## Protein changes in human stem cells eight days into cerebral organoid differentiation (1 to 212 of 1274)

Human pluripotent stem cells were differentiated toward cerebral organoids, and whole-cell proteomes at day 8 were compared with those at the start of differentiation. Proteins were quantified with TMTpro isobaric tags. Day 8 marks the early neuroepithelial stage, when the first neurons begin to appear.

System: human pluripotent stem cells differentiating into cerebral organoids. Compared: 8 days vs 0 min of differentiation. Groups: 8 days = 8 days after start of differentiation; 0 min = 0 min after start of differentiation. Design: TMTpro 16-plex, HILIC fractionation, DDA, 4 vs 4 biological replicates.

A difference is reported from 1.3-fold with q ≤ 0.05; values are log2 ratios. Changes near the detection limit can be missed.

Of 5564 proteins tested, 677 were higher and 597 lower in “8 days” than in “0 min”.

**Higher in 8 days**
Protein Wnt-8b (WNT8B): +4.1, 4/4 agree; Insulin gene enhancer protein ISL-1 (ISL1): +3.9, 2/2 agree; Protein wntless homolog (WLS): +3.9, 4/4 agree; Collagen alpha-1(II) chain (COL2A1): +3.8, 3/3 agree; Vimentin (VIM): +3.6, 4/4 agree; Transcription factor SOX-3 (SOX3): +3.0, 4/4 agree; ELAV-like protein 4 (ELAVL4): +2.8, 4/4 agree; Protein phosphatase 1 regulatory subunit 1C (PPP1R1C): +2.8, 3/3 agree; Zinc finger homeobox protein 3 (ZFHX3): +2.7, 2/2 agree; Dachshund homolog 1 (DACH1): +2.7, 3/3 agree; Zinc finger homeobox protein 4 (ZFHX4): +2.7, 4/4 agree; Fibrillin-1 (FBN1): +2.7, 2/2 agree; Trophoblast glycoprotein (TPBG): +2.5, 4/4 agree; Neuromodulin (GAP43): +2.4, 4/4 agree; Zinc finger and BTB domain-containing protein 16 (ZBTB16): +2.4, 2/2 agree; Retinol-binding protein 1 (RBP1): +2.4, 4/4 agree; Polyhomeotic-like protein 2 (PHC2): +2.3, 4/4 agree; Gamma-synuclein (SNCG): +2.2, 4/4 agree.
Paired box protein Pax-6 (PAX6): +2.2, 3/3 agree; Ciliary neurotrophic factor receptor subunit alpha (CNTFR): +2.1, 4/4 agree; Neuronal migration protein doublecortin (DCX): +2.0, 4/4 agree; ADP-ribose glycohydrolase MACROD2 (MACROD2): +2.0, 3/3 agree; Cysteine-rich protein 1 (CRIP1): +2.0, 4/4 agree; Serine protease 23 (PRSS23): +1.9, 3/3 agree; Histone H1.0 (H1-0): +1.9, 4/4 agree; Peptidyl-prolyl cis-trans isomerase FKBP9 (FKBP9/FKBP9P1): +1.9, 4/4 agree; Nucleolar protein 4-like (NOL4L): +1.9, 2/2 agree; Starch-binding domain-containing protein 1 (STBD1): +1.9, 2/2 agree; Protein FAM210B, mitochondrial (FAM210B): +1.8, 2/2 agree; Ephrin type-A receptor 7 (EPHA7): +1.8, 4/4 agree; Glutathione S-transferase Mu 3 (GSTM3): +1.8, 4/4 agree; Nestin (NES): +1.8, 4/4 agree; Sushi domain-containing protein 2 (SUSD2): +1.8, 2/2 agree; Inositol-3-phosphate synthase 1 (ISYNA1): +1.8, 4/4 agree; Dihydropyrimidinase-related protein 5 (DPYSL5): +1.7, 4/4 agree; Secreted frizzled-related protein 2 (SFRP2): +1.7, 4/4 agree.
Histone H1.10 (H1-10): +1.7, 4/4 agree; Ral GTPase-activating protein subunit alpha-1 (RALGAPA1): +1.7, 4/4 agree; Fibroblast growth factor 13 (FGF13): +1.7, 2/2 agree; NAD(+) hydrolase SARM1 (SARM1): +1.7, 2/2 agree; Guanine nucleotide-binding protein G(I)/G(S)/G(O) subunit gamma-2 (GNG2): +1.7, 2/2 agree; Rotatin (RTTN): +1.6, 3/3 agree; Coactosin-like protein (COTL1): +1.6, 4/4 agree; Zinc finger protein with KRAB and SCAN domains 1 (ZKSCAN1): +1.6, 2/2 agree; Microtubule-associated protein 2 (MAP2): +1.6, 4/4 agree; Transcription factor p65 (RELA): +1.6, 4/4 agree; Glypican-6 (GPC6): +1.6, 4/4 agree; Secernin-1 (SCRN1): +1.6, 4/4 agree; Nidogen-1 (NID1): +1.6, 4/4 agree; Paralemmin-1 (PALM): +1.5, 2/2 agree; Neural cell adhesion molecule L1 (L1CAM): +1.5, 4/4 agree; Gamma-aminobutyric acid type B receptor subunit 1 (GABBR1): +1.5, 2/2 agree; Parathymosin (PTMS): +1.5, 4/4 agree; Heterochromatin protein 1-binding protein 3 (HP1BP3): +1.5, 4/4 agree.
Core histone macro-H2A.2 (MACROH2A2): +1.5, 4/4 agree; Tropomodulin-2 (TMOD2): +1.5, 4/4 agree; Dihydropyrimidinase-related protein 4 (DPYSL4): +1.5, 4/4 agree; Putative hydrolase DDAH2 (DDAH2): +1.5, 4/4 agree; Fatty acid-binding protein, brain (FABP7): +1.5, 4/4 agree; Acidic leucine-rich nuclear phosphoprotein 32 family member B (ANP32B): +1.5, 4/4 agree; Neural cell adhesion molecule 1 (NCAM1): +1.5, 4/4 agree; Glypican-3 (GPC3): +1.5, 4/4 agree; Cell surface glycoprotein MUC18 (MCAM): +1.4, 4/4 agree; Isoamyl acetate-hydrolyzing esterase 1 homolog (IAH1): +1.4, 4/4 agree; Pyruvate kinase PKM (PKM): +1.4, 4/4 agree; PDZ and LIM domain protein 2 (PDLIM2): +1.4, 3/3 agree; Aldehyde dehydrogenase, mitochondrial (ALDH2): +1.4, 4/4 agree; Microtubule cross-linking factor 3 (MTCL3): +1.4, 3/3 agree; C-Jun-amino-terminal kinase-interacting protein 1 (MAPK8IP1): +1.4, 2/2 agree; Glutathione S-transferase Mu 1 (GSTM1): +1.4, 4/4 agree; Cadherin-2 (CDH2): +1.3, 4/4 agree; Low-density lipoprotein receptor-related protein 2 (LRP2): +1.3, 4/4 agree.
Glutathione S-transferase Mu 2 (GSTM2): +1.3, 4/4 agree; Microtubule-associated protein 1B (MAP1B): +1.3, 4/4 agree; Core histone macro-H2A.1 (MACROH2A1): +1.3, 4/4 agree; Retinoic acid-induced protein 1 (RAI1): +1.3, 4/4 agree; Gamma-glutamyl hydrolase (GGH): +1.3, 4/4 agree; Actin, alpha cardiac muscle 1 (ACTC1/ACTG2/ACTA2/…): +1.3, 4/4 agree; Fascin (FSCN1): +1.3, 4/4 agree; Protein crumbs homolog 2 (CRB2): +1.2, 4/4 agree; Insulin-like growth factor-binding protein 5 (IGFBP5): +1.2, 3/3 agree; Tubulin beta-3 chain (TUBB3): +1.2, 4/4 agree; Neurofilament medium polypeptide (NEFM): +1.2, 4/4 agree; Guanine nucleotide-binding protein G(I)/G(S)/G(O) subunit gamma-12 (GNG12): +1.2, 4/4 agree; Endoplasmic reticulum junction formation protein lunapark (LNPK): +1.2, 4/4 agree; Ribosomal protein S6 kinase alpha-3 (RPS6KA3): +1.2, 4/4 agree; Thrombospondin-1 (THBS1): +1.2, 3/3 agree; Centromere protein V (CENPV): +1.2, 4/4 agree; Protein MTSS 1 (MTSS1): +1.2, 2/2 agree; Phosphoribosyltransferase domain-containing protein 1 (PRTFDC1): +1.2, 4/4 agree.
Angiomotin-like protein 2 (AMOTL2): +1.2, 2/2 agree; UAP56-interacting factor (FYTTD1): +1.2, 4/4 agree; La-related protein 7 (LARP7): +1.2, 4/4 agree; Supervillin (SVIL): +1.2, 4/4 agree; Protein RUFY3 (RUFY3): +1.2, 3/3 agree; Catenin delta-2 (CTNND2): +1.2, 4/4 agree; Cold-inducible RNA-binding protein (CIRBP): +1.1, 4/4 agree; Secretory carrier-associated membrane protein 4 (SCAMP4): +1.1, 3/3 agree; Transcription elongation factor A protein-like 5 (TCEAL5): +1.1, 4/4 agree; Forkhead box protein P4 (FOXP4): +1.1, 4/4 agree; Protein furry homolog-like (FRYL): +1.1, 4/4 agree; Glutathione peroxidase 7 (GPX7): +1.1, 4/4 agree; Adenylyl cyclase-associated protein 2 (CAP2): +1.1, 4/4 agree; Guanine nucleotide-binding protein subunit beta-4 (GNB4): +1.1, 2/2 agree; Forkhead box protein K1 (FOXK1): +1.1, 3/3 agree; CD99 antigen (CD99): +1.1, 4/4 agree.

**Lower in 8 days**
Apoptosis-associated speck-like protein containing a CARD (PYCARD): -2.3, 4/4 agree; Neuropeptide Y receptor type 1 (NPY1R): -2.1, 4/4 agree; Claudin-6 (CLDN6): -2.1, 4/4 agree; UTP--glucose-1-phosphate uridylyltransferase (UGP2): -2.1, 4/4 agree; Synaptotagmin-7 (SYT7): -2.1, 4/4 agree; LINE-1 type transposase domain-containing protein 1 (L1TD1): -2.0, 4/4 agree; Acid sphingomyelinase-like phosphodiesterase 3b (SMPDL3B): -2.0, 4/4 agree; Serpin B9 (SERPINB9): -1.9, 4/4 agree; Podocalyxin (PODXL): -1.9, 4/4 agree; DNA (cytosine-5)-methyltransferase 3B (DNMT3B): -1.9, 4/4 agree; Zinc finger protein ZIC 3 (ZIC3/ZIC4/ZIC1): -1.9, 4/4 agree; Tubulin polymerization-promoting protein (TPPP): -1.9, 4/4 agree; Synaptotagmin-6 (SYT6): -1.8, 3/3 agree; Protein cordon-bleu (COBL): -1.8, 4/4 agree; Cationic amino acid transporter 3 (SLC7A3): -1.7, 4/4 agree; Cadherin-1 (CDH1): -1.7, 4/4 agree; Brefeldin A-inhibited guanine nucleotide-exchange protein 3 (ARFGEF3): -1.7, 2/2 agree; Tensin-2 (TNS2): -1.7, 3/3 agree; Collagen alpha-1(I) chain (COL1A1): -1.6, 3/3 agree; Filamin-binding LIM protein 1 (FBLIM1): -1.6, 3/3 agree; Inactive phospholipase C-like protein 2 (PLCL2): -1.6, 3/3 agree; DNA-directed RNA polymerase III subunit RPC7 (POLR3G): -1.6, 4/4 agree; BTB/POZ domain-containing protein KCTD14 (KCTD14): -1.6, 2/2 agree; Protein shisa-2 homolog (SHISA2): -1.6, 4/4 agree.
Four and a half LIM domains protein 2 (FHL2): -1.5, 4/4 agree; Indoleamine 2,3-dioxygenase 1 (IDO1): -1.5, 2/2 agree; Argininosuccinate synthase (ASS1): -1.5, 4/4 agree; Probable E3 ubiquitin-protein ligase TRIML2 (TRIML2): -1.5, 3/3 agree; Syntaxin-3 (STX3): -1.5, 4/4 agree; Epithelial cell adhesion molecule (EPCAM): -1.5, 4/4 agree; Tenascin-R (TNR): -1.5, 3/3 agree; Lactadherin (MFGE8): -1.5, 4/4 agree; Microtubule-associated protein 6 (MAP6): -1.5, 3/3 agree; Limbic system-associated membrane protein (LSAMP): -1.4, 3/3 agree; Heme oxygenase 1 (HMOX1): -1.4, 4/4 agree; Antigen peptide transporter 2 (TAP2/ABCB10): -1.4, 4/4 agree; Proline dehydrogenase 1, mitochondrial (PRODH): -1.4, 4/4 agree; Annexin A4 (ANXA4): -1.4, 4/4 agree; Y-box-binding protein 2 (YBX2): -1.3, 4/4 agree; Olfactomedin-like protein 3 (OLFML3): -1.3, 4/4 agree; Microsomal glutathione S-transferase 1 (MGST1): -1.3, 4/4 agree; Vertnin (VRTN): -1.3, 4/4 agree; Zinc finger and SCAN domain-containing protein 10 (ZSCAN10): -1.3, 4/4 agree; Cationic amino acid transporter 2 (SLC7A2): -1.3, 3/3 agree; Elongation factor 1-alpha 2 (EEF1A2): -1.3, 4/4 agree; RNA-binding protein with multiple splicing 2 (RBPMS2): -1.3, 4/4 agree; Nik-related protein kinase (NRK): -1.3, 2/2 agree; AP-1 complex subunit mu-2 (AP1M2): -1.2, 4/4 agree.
Apolipoprotein E (APOE): -1.2, 4/4 agree; Protocadherin-1 (PCDH1): -1.2, 4/4 agree; Junctional adhesion molecule A (F11R): -1.2, 4/4 agree; Immunoglobulin superfamily member 1 (IGSF1): -1.2, 3/3 agree; Kunitz-type protease inhibitor 2 (SPINT2): -1.2, 3/3 agree; Protein HTATIP2 (HTATIP2): -1.2, 4/4 agree; Sodium-coupled neutral amino acid symporter 1 (SLC38A1): -1.2, 4/4 agree; Protein S100-A11 (S100A11): -1.2, 4/4 agree; Keratin, type II cytoskeletal 7 (KRT7): -1.2, 4/4 agree; Tight junction protein 2 (TJP2): -1.2, 4/4 agree; Na(+)/H(+) exchange regulatory cofactor NHE-RF1 (NHERF1): -1.2, 4/4 agree; Growth factor receptor-bound protein 7 (GRB7): -1.1, 3/3 agree; BAG family molecular chaperone regulator 2 (BAG2): -1.1, 4/4 agree; Inositol-tetrakisphosphate 1-kinase (ITPK1): -1.1, 4/4 agree; CD9 antigen (CD9): -1.1, 4/4 agree; Plastin-3 (PLS3): -1.1, 4/4 agree; Tubulin alpha-4A chain (TUBA4A): -1.1, 4/4 agree; Creatine kinase U-type, mitochondrial (CKMT1A): -1.1, 4/4 agree; Voltage-dependent calcium channel subunit alpha-2/delta-1 (CACNA2D1): -1.1, 3/3 agree; Ras-related protein Rab-25 (RAB25): -1.1, 3/3 agree; Epithelial splicing regulatory protein 1 (ESRP1): -1.1, 4/4 agree; LINE-1 retrotransposable element ORF1 protein (L1RE1): -1.1, 4/4 agree; Cytochrome P450 2S1 (CYP2S1): -1.1, 4/4 agree; Oligoribonuclease, mitochondrial (REXO2): -1.1, 4/4 agree.
Protein PRR14L (PRR14L): -1.1, 4/4 agree; Peroxisomal sarcosine oxidase (PIPOX): -1.1, 3/3 agree; Cytochrome b-245 light chain (CYBA): -1.1, 4/4 agree; Ferritin light chain (FTL): -1.0, 4/4 agree; Ladinin-1 (LAD1): -1.0, 3/3 agree; Osteoclast-stimulating factor 1 (OSTF1): -1.0, 3/3 agree; Dual specificity protein kinase CLK1 (CLK1): -1.0, 2/2 agree; WD repeat-containing protein 62 (WDR62): -1.0, 4/4 agree; Calbindin (CALB1): -1.0, 4/4 agree; Prelamin-A/C (LMNA): -1.0, 4/4 agree; Tumor necrosis factor receptor superfamily member 6 (FAS): -1.0, 2/2 agree; cGMP-inhibited 3',5'-cyclic phosphodiesterase 3A (PDE3A): -1.0, 4/4 agree; Tyrosine-protein kinase Lck (LCK): -1.0, 3/3 agree; Plastin-1 (PLS1): -1.0, 4/4 agree; EH domain-containing protein 4 (EHD4): -1.0, 4/4 agree; Colorectal mutant cancer protein (MCC): -1.0, 2/2 agree; Glycoprotein-N-acetylgalactosamine 3-beta-galactosyltransferase 1 (C1GALT1): -1.0, 4/4 agree; Peptidyl-prolyl cis-trans isomerase FKBP11 (FKBP11): -1.0, 4/4 agree; Tyrosine-protein kinase Lyn (LYN): -1.0, 4/4 agree; Neurolysin, mitochondrial (NLN): -1.0, 4/4 agree; Solute carrier family 2, facilitated glucose transporter member 3 (SLC2A3/SLC2A14): -1.0, 4/4 agree; Choline-phosphate cytidylyltransferase B (PCYT1B): -1.0, 4/4 agree; Sorbin and SH3 domain-containing protein 2 (SORBS2): -0.9, 3/3 agree; Keratin, type I cytoskeletal 18 (KRT18): -0.9, 4/4 agree.
Tapasin (TAPBP): -0.9, 3/3 agree; Ephrin type-A receptor 1 (EPHA1): -0.9, 4/4 agree; N-acetylgalactosaminyltransferase 7 (GALNT7): -0.9, 4/4 agree; RNA-binding protein with multiple splicing (RBPMS): -0.9, 4/4 agree; Sortilin-related receptor (SORL1): -0.9, 4/4 agree; Threonine--tRNA ligase 1, cytoplasmic (TARS1): -0.9, 4/4 agree; Phospholipid phosphatase-related protein type 3 (PLPPR3): -0.9, 2/2 agree; Galectin-3 (LGALS3): -0.9, 4/4 agree; ATPase family AAA domain-containing protein 3B (ATAD3B): -0.9, 4/4 agree; Cytochrome b5 (CYB5A): -0.9, 4/4 agree.

Besides progenitor markers such as PAX6, SOX3 and vimentin, early neuronal proteins increase, including doublecortin, ELAVL4, GAP43 and ISL1. WNT8B and its secretion factor wntless are among the largest increases; WNT8B marks the dorsal forebrain in the embryo. Pluripotency-associated proteins such as DNMT3B, L1TD1, podocalyxin and claudin-6 drop about four-fold.